Title: Proteome changes after inducible CDS2 knockout in human OMM2.5 uveal melanoma cells (1 to 246 of 1233)

OMM2.5 is a uveal melanoma cell line that does not express CDS1, so it relies on the paralogous CDP-diacylglycerol synthase CDS2 to make phosphatidylinositol. Cells carrying Cas9 and a doxycycline-inducible guide RNA against CDS2 were given doxycycline for 7 days and compared with cells given DMSO vehicle. In these cells, CDS2 loss leads to apoptosis and reduced growth.

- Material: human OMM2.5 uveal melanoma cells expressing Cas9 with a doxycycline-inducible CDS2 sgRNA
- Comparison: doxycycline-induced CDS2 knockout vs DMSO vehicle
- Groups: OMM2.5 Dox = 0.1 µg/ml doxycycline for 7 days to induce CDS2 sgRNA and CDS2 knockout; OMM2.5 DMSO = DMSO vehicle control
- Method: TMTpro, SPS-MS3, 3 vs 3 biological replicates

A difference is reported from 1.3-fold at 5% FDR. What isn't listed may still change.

Of 7020 proteins compared, 551 were higher and 682 lower in “OMM2.5 Dox” than in “OMM2.5 DMSO”.

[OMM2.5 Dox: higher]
LDLR (Low-density lipoprotein receptor) [P01130]: 5.8×, 3/3 agree; ATF3 (Cyclic AMP-dependent transcription factor ATF-3) [P18847]: 5.4×, 3/3 agree; CDH19 (Cadherin-19) [Q9H159]: 4.9×, 3/3 agree; VGF (Neurosecretory protein VGF) [O15240]: 4.8×, 3/3 agree; RETREG1 (Reticulophagy regulator 1) [Q9H6L5]: 4.5×, 3/3 agree; MMP24OS (Protein MMP24OS) [A0A0U1RRL7]: 3.8×, 3/3 agree; SLC7A11 (Cystine/glutamate transporter) [Q9UPY5]: 3.2×, 3/3 agree; SQLE (Squalene monooxygenase) [Q14534]: 3.1×, 3/3 agree; ARHGEF2 (Rho guanine nucleotide exchange factor 2) [Q92974]: 2.9×, 3/3 agree; APOE (Apolipoprotein E) [P02649]: 2.9×, 3/3 agree; DDR2 (Discoidin domain-containing receptor 2) [Q16832]: 2.9×, 3/3 agree; CALCOCO1 (Calcium-binding and coiled-coil domain-containing protein 1) [Q9P1Z2]: 2.8×, 3/3 agree; ABHD3 (Phospholipase ABHD3) [Q8WU67]: 2.8×, 3/3 agree; TRIM2 (Tripartite motif-containing protein 2) [Q9C040]: 2.7×, 3/3 agree; MID1IP1 (Mid1-interacting protein 1) [Q9NPA3]: 2.7×, 3/3 agree; SCARB1 (Scavenger receptor class B member 1) [Q8WTV0]: 2.7×, 3/3 agree; TNFRSF10B (Tumor necrosis factor receptor superfamily member 10B) [O14763]: 2.6×, 3/3 agree; SCD (Stearoyl-CoA desaturase) [O00767]: 2.6×, 3/3 agree; SERPINE2 (Glia-derived nexin) [P07093]: 2.6×, 3/3 agree; UPP1 (Uridine phosphorylase 1) [Q16831]: 2.6×, 3/3 agree; PCK2 (Phosphoenolpyruvate carboxykinase [GTP], mitochondrial) [Q16822]: 2.5×, 3/3 agree.
LAMTOR3 (Ragulator complex protein LAMTOR3) [Q9UHA4]: 2.4×, 3/3 agree; FDPS (Farnesyl pyrophosphate synthase) [P14324]: 2.4×, 3/3 agree; MAP1LC3B2 (Microtubule-associated protein 1 light chain 3 beta 2) [A6NCE7]: 2.3×, 3/3 agree; GLRX2 (Glutaredoxin-2, mitochondrial) [Q9NS18]: 2.3×, 3/3 agree; WARS1 (Tryptophan--tRNA ligase, cytoplasmic) [P23381]: 2.3×, 3/3 agree; HMGCS1 (Hydroxymethylglutaryl-CoA synthase, cytoplasmic) [Q01581]: 2.2×, 3/3 agree; DHCR7 (7-dehydrocholesterol reductase) [Q9UBM7]: 2.2×, 3/3 agree; MAP1B (Microtubule-associated protein 1B) [P46821]: 2.2×, 3/3 agree; FOSL2 (Fos-related antigen 2) [P15408]: 2.2×, 3/3 agree; LIPA (Lysosomal acid lipase/cholesteryl ester hydrolase) [P38571]: 2.1×, 3/3 agree; LSS (Lanosterol synthase) [P48449]: 2.1×, 3/3 agree; IFRD1 (Interferon-related developmental regulator 1) [O00458]: 2.1×, 3/3 agree; JUNB (Transcription factor JunB) [P17275]: 2.1×, 3/3 agree; SREBF1 (Sterol regulatory element-binding protein 1) [P36956]: 2.1×, 3/3 agree; LAMP2 (Lysosome-associated membrane glycoprotein 2) [P13473]: 2.1×, 3/3 agree; TRIM16 (Tripartite motif-containing protein 16) [O95361]: 2.1×, 3/3 agree; PRKAB2 (5'-AMP-activated protein kinase subunit beta-2) [O43741]: 2×, 3/3 agree; MFSD12 (Major facilitator superfamily domain-containing protein 12) [Q6NUT3]: 2×, 3/3 agree; SRXN1 (Sulfiredoxin-1) [Q9BYN0]: 2×, 3/3 agree; ENDOG (Endonuclease G, mitochondrial) [Q14249]: 2×, 3/3 agree; SLC16A6 (Monocarboxylate transporter 7) [O15403]: 2×, 3/3 agree.
CD44 (CD44 antigen) [P16070]: 2×, 3/3 agree; ASNS (Asparagine synthetase [glutamine-hydrolyzing]) [P08243]: 2×, 3/3 agree; CCPG1 (Cell cycle progression protein 1) [Q9ULG6]: 2×, 3/3 agree; STX11 (Syntaxin-11) [O75558]: 1.9×, 3/3 agree; BCL2 (Apoptosis regulator Bcl-2) [P10415]: 1.9×, 3/3 agree; FAM177A1 (Protein FAM177A1) [Q8N128]: 1.9×, 3/3 agree; NANS (N-acetylneuraminate-9-phosphate synthase) [Q9NR45]: 1.9×, 3/3 agree; TIMP1 (Metalloproteinase inhibitor 1) [P01033]: 1.9×, 3/3 agree; TMEM41B (Transmembrane protein 41B) [Q5BJD5]: 1.9×, 3/3 agree; TMEM160 (Transmembrane protein 160) [Q9NX00]: 1.9×, 3/3 agree; CDC42EP1 (Cdc42 effector protein 1) [Q00587]: 1.9×, 3/3 agree; APP (Amyloid-beta precursor protein) [P05067]: 1.9×, 3/3 agree; SERPINF1 (Pigment epithelium-derived factor) [P36955]: 1.9×, 3/3 agree; TPP1 (Tripeptidyl-peptidase 1) [O14773]: 1.9×, 3/3 agree; IDI1 (Isopentenyl-diphosphate Delta-isomerase 1) [Q13907]: 1.9×, 3/3 agree; PRUNE2 (Protein prune homolog 2) [Q8WUY3]: 1.9×, 3/3 agree; KDSR (3-ketodihydrosphingosine reductase) [Q06136]: 1.9×, 3/3 agree; ALG14 (UDP-N-acetylglucosamine transferase subunit ALG14) [Q96F25]: 1.9×, 3/3 agree; MVD (Diphosphomevalonate decarboxylase) [P53602]: 1.9×, 3/3 agree; ECM1 (Extracellular matrix protein 1) [Q16610]: 1.9×, 3/3 agree; C4A (Complement C4-A) [P0C0L4]: 1.9×, 3/3 agree.
DNASE2 (Deoxyribonuclease-2-alpha) [O00115]: 1.9×, 3/3 agree; EEF1A2 (Elongation factor 1-alpha 2) [Q05639]: 1.9×, 3/3 agree; NIPSNAP1 (Protein NipSnap homolog 1) [Q9BPW8]: 1.9×, 3/3 agree; FN1 (Fibronectin) [P02751]: 1.8×, 3/3 agree; PYCR1 (Pyrroline-5-carboxylate reductase 1, mitochondrial) [P32322]: 1.8×, 3/3 agree; GDF15 (Growth/differentiation factor 15) [Q99988]: 1.8×, 3/3 agree; DHRS7 (Dehydrogenase/reductase SDR family member 7) [Q9Y394]: 1.8×, 3/3 agree; SOD1 (Superoxide dismutase [Cu-Zn]) [P00441]: 1.8×, 3/3 agree; MAN2B2 (Epididymis-specific alpha-mannosidase) [Q9Y2E5]: 1.8×, 3/3 agree; P2RX4 (P2X purinoceptor 4) [Q99571]: 1.8×, 3/3 agree; GARS1 (Glycine--tRNA ligase) [P41250]: 1.8×, 3/3 agree; LRP1 (Prolow-density lipoprotein receptor-related protein 1) [Q07954]: 1.8×, 3/3 agree; HMOX1 (Heme oxygenase 1) [P09601]: 1.8×, 3/3 agree; CMC2 (COX assembly mitochondrial protein 2 homolog) [Q9NRP2]: 1.8×, 3/3 agree; PSAP (Prosaposin) [P07602]: 1.8×, 3/3 agree; ARSA (Arylsulfatase A) [P15289]: 1.8×, 3/3 agree; SQSTM1 (Sequestosome-1) [Q13501]: 1.8×, 3/3 agree; MIA2 (Melanoma inhibitory activity protein 2) [Q96PC5]: 1.8×, 3/3 agree; TMED7 (Transmembrane emp24 domain-containing protein 7) [Q9Y3B3]: 1.8×, 3/3 agree; KIF1A (Kinesin-like protein KIF1A) [Q12756]: 1.8×, 3/3 agree; RAB33B (Ras-related protein Rab-33B) [Q9H082]: 1.8×, 3/3 agree.
ACACA (Acetyl-CoA carboxylase 1) [Q13085]: 1.8×, 3/3 agree; MFGE8 (Lactadherin) [Q08431]: 1.8×, 3/3 agree; PTRH2 (Peptidyl-tRNA hydrolase 2, mitochondrial) [Q9Y3E5]: 1.8×, 3/3 agree; SESN2 (Sestrin-2) [P58004]: 1.8×, 3/3 agree; CTH (Cystathionine gamma-lyase) [P32929]: 1.8×, 3/3 agree; TMEM17 (Transmembrane protein 17) [Q86X19]: 1.8×, 3/3 agree; RIOK3 (Serine/threonine-protein kinase RIO3) [O14730]: 1.8×, 3/3 agree; MMAB (Corrinoid adenosyltransferase MMAB) [Q96EY8]: 1.8×, 3/3 agree; MTHFD2 (Bifunctional methylenetetrahydrofolate dehydrogenase/cyclohydrolase, mitochondrial) [P13995]: 1.8×, 3/3 agree; NHLRC3 (NHL repeat-containing protein 3) [Q5JS37]: 1.8×, 3/3 agree; DGUOK (Deoxyguanosine kinase, mitochondrial) [Q16854]: 1.8×, 3/3 agree; TXNRD1 (Thioredoxin reductase 1, cytoplasmic) [Q16881]: 1.8×, 3/3 agree; SERPINB8 (Serpin B8) [P50452]: 1.8×, 3/3 agree; FASN (Fatty acid synthase) [P49327]: 1.8×, 3/3 agree; CST3 (Cystatin-C) [P01034]: 1.8×, 3/3 agree; RAB33A (Ras-related protein Rab-33A) [Q14088]: 1.8×, 3/3 agree; WIPI1 (WD repeat domain phosphoinositide-interacting protein 1) [Q5MNZ9]: 1.8×, 3/3 agree; PSPH (Phosphoserine phosphatase) [P78330]: 1.8×, 3/3 agree; LAMP1 (Lysosome-associated membrane glycoprotein 1) [P11279]: 1.7×, 3/3 agree; SOAT1 (Sterol O-acyltransferase 1) [P35610]: 1.7×, 3/3 agree; RAP2B (Ras-related protein Rap-2b) [P61225]: 1.7×, 3/3 agree.
EIF1AD (Probable RNA-binding protein EIF1AD) [Q8N9N8]: 1.7×, 3/3 agree; CTBS (Di-N-acetylchitobiase) [Q01459]: 1.7×, 3/3 agree; CALU (Calumenin) [O43852]: 1.7×, 3/3 agree; SMIM7 (Small integral membrane protein 7) [Q9BQ49]: 1.7×, 3/3 agree; GDPD1 (Lysophospholipase D GDPD1) [Q8N9F7]: 1.7×, 3/3 agree; SIAE (Sialate O-acetylesterase) [Q9HAT2]: 1.7×, 3/3 agree; CYP51A1 (Lanosterol 14-alpha demethylase) [Q16850]: 1.7×, 3/3 agree; TBC1D8B (TBC1 domain family member 8B) [Q0IIM8]: 1.7×, 3/3 agree; GRB10 (Growth factor receptor-bound protein 10) [Q13322]: 1.7×, 3/3 agree; IDH3G (Isocitrate dehydrogenase [NAD] subunit gamma, mitochondrial) [P51553]: 1.7×, 3/3 agree; TMEM205 (Transmembrane protein 205) [Q6UW68]: 1.7×, 3/3 agree; ETHE1 (Persulfide dioxygenase ETHE1, mitochondrial) [O95571]: 1.7×, 3/3 agree; SLC35F6 (Solute carrier family 35 member F6) [Q8N357]: 1.7×, 3/3 agree; ITPR2 (Inositol 1,4,5-trisphosphate-gated calcium channel ITPR2) [Q14571]: 1.7×, 3/3 agree; PRXL2A (Peroxiredoxin-like 2A) [Q9BRX8]: 1.7×, 3/3 agree; SCARB2 (Lysosome membrane protein 2) [Q14108]: 1.7×, 3/3 agree; REEP5 (Receptor expression-enhancing protein 5) [Q00765]: 1.7×, 3/3 agree; ACAD11 (Acyl-CoA dehydrogenase family member 11) [Q709F0]: 1.7×, 3/3 agree.

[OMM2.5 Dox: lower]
CDS2 (Phosphatidate cytidylyltransferase 2) [O95674]: 9.4×, 3/3 agree; PCLAF (PCNA-associated factor) [Q15004]: 5.5×, 3/3 agree; CKAP2L (Cytoskeleton-associated protein 2-like) [Q8IYA6]: 5.2×, 3/3 agree; ESCO2 (N-acetyltransferase ESCO2) [Q56NI9]: 4.8×, 3/3 agree; CCNB2 (G2/mitotic-specific cyclin-B2) [O95067]: 4.7×, 3/3 agree; DHFR (Dihydrofolate reductase) [P00374]: 4.5×, 3/3 agree; GPATCH11 (G patch domain-containing protein 11) [Q8N954]: 4.4×, 3/3 agree; FAM111B (Serine protease FAM111B) [Q6SJ93]: 4.4×, 3/3 agree; CDC20 (Cell division cycle protein 20 homolog) [Q12834]: 4.4×, 3/3 agree; MIS18A (Protein Mis18-alpha) [Q9NYP9]: 4.4×, 3/3 agree; PLK1 (Serine/threonine-protein kinase PLK1) [P53350]: 4.2×, 3/3 agree; CENPF (Centromere protein F) [P49454]: 4.2×, 3/3 agree; AURKB (Aurora kinase B) [Q96GD4]: 4.1×, 3/3 agree; TK1 (Thymidine kinase, cytosolic) [P04183]: 4.1×, 3/3 agree; KIF20A (Kinesin-like protein KIF20A) [O95235]: 4×, 3/3 agree; CDC6 (Cell division control protein 6 homolog) [Q99741]: 4×, 3/3 agree; DTL (Denticleless protein homolog) [Q9NZJ0]: 3.9×, 3/3 agree; CDC25C (M-phase inducer phosphatase 3) [P30307]: 3.8×, 3/3 agree; HELLS (Lymphoid-specific helicase) [Q9NRZ9]: 3.8×, 3/3 agree; CLSPN (Claspin) [Q9HAW4]: 3.8×, 3/3 agree; TTK (Dual specificity protein kinase TTK) [P33981]: 3.8×, 3/3 agree; AURKA (Aurora kinase A) [O14965]: 3.8×, 3/3 agree; EXO1 (Exonuclease 1) [Q9UQ84]: 3.7×, 3/3 agree; ANLN (Anillin) [Q9NQW6]: 3.7×, 3/3 agree; PKMYT1 (Membrane-associated tyrosine- and threonine-specific cdc2-inhibitory kinase) [Q99640]: 3.7×, 3/3 agree; INCENP (Inner centromere protein) [Q9NQS7]: 3.7×, 3/3 agree; PRC1 (Protein regulator of cytokinesis 1) [O43663]: 3.6×, 3/3 agree; GMNN (Geminin) [O75496]: 3.6×, 3/3 agree; RRM2 (Ribonucleoside-diphosphate reductase subunit M2) [P31350]: 3.6×, 3/3 agree.
MCM10 (Protein MCM10 homolog) [Q7L590]: 3.6×, 3/3 agree; MND1 (Meiotic nuclear division protein 1 homolog) [Q9BWT6]: 3.6×, 3/3 agree; CCNB1 (G2/mitotic-specific cyclin-B1) [P14635]: 3.5×, 3/3 agree; RAD51AP1 (RAD51-associated protein 1) [Q96B01]: 3.5×, 3/3 agree; KIF11 (Kinesin-like protein KIF11) [P52732]: 3.5×, 3/3 agree; RACGAP1 (Rac GTPase-activating protein 1) [Q9H0H5]: 3.4×, 3/3 agree; SUV39H1 (Histone-lysine N-methyltransferase SUV39H1) [O43463]: 3.4×, 3/3 agree; ATAD2 (ATPase family AAA domain-containing protein 2) [Q6PL18]: 3.4×, 3/3 agree; KIF2C (Kinesin-like protein KIF2C) [Q99661]: 3.4×, 3/3 agree; MKI67 (Proliferation marker protein Ki-67) [P46013]: 3.4×, 3/3 agree; DLGAP5 (Disks large-associated protein 5) [Q15398]: 3.4×, 3/3 agree; TPX2 (Targeting protein for Xklp2) [Q9ULW0]: 3.4×, 3/3 agree; CCNA2 (Cyclin-A2) [P20248]: 3.4×, 3/3 agree; GTSE1 (G2 and S phase-expressed protein 1) [Q9NYZ3]: 3.4×, 3/3 agree; CKAP2 (Cytoskeleton-associated protein 2) [Q8WWK9]: 3.3×, 3/3 agree; ECT2 (Protein ECT2) [Q9H8V3]: 3.3×, 3/3 agree; NUSAP1 (Nucleolar and spindle-associated protein 1) [Q9BXS6]: 3.3×, 3/3 agree; TOP2A (DNA topoisomerase 2-alpha) [P11388]: 3.3×, 3/3 agree; KIF22 (Kinesin-like protein KIF22) [Q14807]: 3.3×, 3/3 agree; FIGNL1 (Fidgetin-like protein 1) [Q6PIW4]: 3.3×, 3/3 agree; KIF4A (Chromosome-associated kinesin KIF4A) [O95239]: 3.2×, 3/3 agree; TACC3 (Transforming acidic coiled-coil-containing protein 3) [Q9Y6A5]: 3.2×, 3/3 agree; SLCO4A1 (Solute carrier organic anion transporter family member 4A1) [Q96BD0]: 3.2×, 3/3 agree; WDR76 (WD repeat-containing protein 76) [Q9H967]: 3.2×, 3/3 agree; SPAG5 (Sperm-associated antigen 5) [Q96R06]: 3.2×, 3/3 agree; UBE2C (Ubiquitin-conjugating enzyme E2 C) [O00762]: 3.2×, 3/3 agree; SUN2 (SUN domain-containing protein 2) [Q9UH99]: 3.2×, 3/3 agree; NUF2 (Kinetochore protein Nuf2) [Q9BZD4]: 3.1×, 3/3 agree; TYMS (Thymidylate synthase) [P04818]: 3.1×, 3/3 agree.
CDCA5 (Sororin) [Q96FF9]: 3.1×, 3/3 agree; KIF18A (Kinesin-like protein KIF18A) [Q8NI77]: 3.1×, 3/3 agree; KNSTRN (Small kinetochore-associated protein) [Q9Y448]: 3.1×, 3/3 agree; MELK (Maternal embryonic leucine zipper kinase) [Q14680]: 3.1×, 3/3 agree; PRR11 (Proline-rich protein 11) [Q96HE9]: 3.1×, 3/3 agree; KIFC1 (Kinesin-like protein KIFC1) [Q9BW19]: 3.1×, 3/3 agree; BUB1B (Mitotic checkpoint serine/threonine-protein kinase BUB1 beta) [O60566]: 3.1×, 3/3 agree; FAR2 (Fatty acyl-CoA reductase 2) [Q96K12]: 3.1×, 3/3 agree; MYBL2 (Myb-related protein B) [P10244]: 3.1×, 3/3 agree; CHEK1 (Serine/threonine-protein kinase Chk1) [O14757]: 3.1×, 3/3 agree; KIF23 (Kinesin-like protein KIF23) [Q02241]: 3.1×, 3/3 agree; SPDL1 (Protein Spindly) [Q96EA4]: 3.1×, 3/3 agree; MANEAL (Glycoprotein endo-alpha-1,2-mannosidase-like protein) [Q5VSG8]: 3.1×, 3/3 agree; PSMC3IP (Homologous-pairing protein 2 homolog) [Q9P2W1]: 3.1×, 3/3 agree; UHRF1 (E3 ubiquitin-protein ligase UHRF1) [Q96T88]: 3.1×, 3/3 agree; DEPDC1B (DEP domain-containing protein 1B) [Q8WUY9]: 3.1×, 3/3 agree; CHAF1A (Chromatin assembly factor 1 subunit A) [Q13111]: 3×, 3/3 agree; KNL1 (Outer kinetochore KNL1 complex subunit KNL1) [Q8NG31]: 3×, 3/3 agree; POTEKP (Putative beta-actin-like protein 3) [Q9BYX7]: 3×, 3/3 agree; ORC6 (Origin recognition complex subunit 6) [Q9Y5N6]: 3×, 3/3 agree; KIF18B (Kinesin-like protein KIF18B) [Q86Y91]: 3×, 3/3 agree; UBE2T (Ubiquitin-conjugating enzyme E2 T) [Q9NPD8]: 3×, 3/3 agree; BUB1 (Mitotic checkpoint serine/threonine-protein kinase BUB1) [O43683]: 3×, 3/3 agree; FANCI (Fanconi anemia group I protein) [Q9NVI1]: 3×, 3/3 agree; NDC80 (Kinetochore protein NDC80 homolog) [O14777]: 3×, 3/3 agree; HMMR (Hyaluronan mediated motility receptor) [O75330]: 3×, 3/3 agree; FANCD2 (Fanconi anemia group D2 protein) [Q9BXW9]: 3×, 3/3 agree; CDC45 (Cell division control protein 45 homolog) [O75419]: 2.9×, 3/3 agree; ESPL1 (Separin) [Q14674]: 2.9×, 3/3 agree.
TONSL (Tonsoku-like protein) [Q96HA7]: 2.9×, 3/3 agree; CDCA8 (Borealin) [Q53HL2]: 2.9×, 3/3 agree; SASS6 (Spindle assembly abnormal protein 6 homolog) [Q6UVJ0]: 2.8×, 3/3 agree; FAM111A (Serine protease FAM111A) [Q96PZ2]: 2.8×, 3/3 agree; EMCN (Endomucin) [Q9ULC0]: 2.8×, 3/3 agree; PRIM1 (DNA primase small subunit) [P49642]: 2.8×, 3/3 agree; MASTL (Serine/threonine-protein kinase greatwall) [Q96GX5]: 2.8×, 3/3 agree; ZWINT (Outer kinetochore KNL1 complex subunit ZWINT) [O95229]: 2.8×, 3/3 agree; WEE1 (Wee1-like protein kinase) [P30291]: 2.8×, 3/3 agree; NCAPG2 (Condensin-2 complex subunit G2) [Q86XI2]: 2.8×, 3/3 agree; SPC25 (Kinetochore protein Spc25) [Q9HBM1]: 2.8×, 3/3 agree; HJURP (Holliday junction recognition protein) [Q8NCD3]: 2.7×, 3/3 agree; ARHGAP11A (Rho GTPase-activating protein 11A) [Q6P4F7]: 2.7×, 3/3 agree; KIF20B (Kinesin-like protein KIF20B) [Q96Q89]: 2.7×, 3/3 agree; KIF14 (Kinesin-like protein KIF14) [Q15058]: 2.7×, 3/3 agree; ASPM (Abnormal spindle-like microcephaly-associated protein) [Q8IZT6]: 2.7×, 3/3 agree; RAD18 (E3 ubiquitin-protein ligase RAD18) [Q9NS91]: 2.7×, 3/3 agree; CHAF1B (Chromatin assembly factor 1 subunit B) [Q13112]: 2.7×, 3/3 agree; UBE2S (Ubiquitin-conjugating enzyme E2 S) [Q16763]: 2.6×, 3/3 agree; BIRC5 (Baculoviral IAP repeat-containing protein 5) [O15392]: 2.6×, 3/3 agree; CDCA2 (Cell division cycle-associated protein 2) [Q69YH5]: 2.6×, 3/3 agree; SPC24 (Kinetochore protein Spc24) [Q8NBT2]: 2.6×, 3/3 agree; TIMELESS (Protein timeless homolog) [Q9UNS1]: 2.6×, 3/3 agree; RECQL4 (ATP-dependent DNA helicase Q4) [O94761]: 2.6×, 3/3 agree; CNDP1 (Beta-Ala-His dipeptidase) [Q96KN2]: 2.6×, 3/3 agree; MCM8 (DNA helicase MCM8) [Q9UJA3]: 2.5×, 3/3 agree; CDC25B (M-phase inducer phosphatase 2) [P30305]: 2.5×, 3/3 agree; POLE2 (DNA polymerase epsilon subunit 2) [P56282]: 2.5×, 3/3 agree; RRM1 (Ribonucleoside-diphosphate reductase large subunit) [P23921]: 2.5×, 3/3 agree.
GINS1 (DNA replication complex GINS protein PSF1) [Q14691]: 2.5×, 3/3 agree; BARD1 (BRCA1-associated RING domain protein 1) [Q99728]: 2.5×, 3/3 agree; PSMA4 (Proteasome subunit alpha type-4) [P25789]: 2.5×, 3/3 agree; BRCA1 (Breast cancer type 1 susceptibility protein) [P38398]: 2.5×, 3/3 agree; RIPOR2 (Rho family-interacting cell polarization regulator 2) [Q9Y4F9]: 2.5×, 3/3 agree; GINS4 (DNA replication complex GINS protein SLD5) [Q9BRT9]: 2.4×, 3/3 agree; TIPIN (TIMELESS-interacting protein) [Q9BVW5]: 2.4×, 3/3 agree.

Proteins of mitosis and DNA replication, such as PLK1, AURKA, AURKB, CDC20, CDC6, RRM2 and TK1, fall about fourfold, consistent with cells that have largely stopped dividing. Many other changes may therefore reflect this loss of proliferation, not lipid metabolism directly. Cholesterol uptake and synthesis proteins rise (LDLR, SQLE, HMGCS1, FDPS, DHCR7), as do the fatty-acid desaturase SCD, the stress-responsive ATF3 and SLC7A11.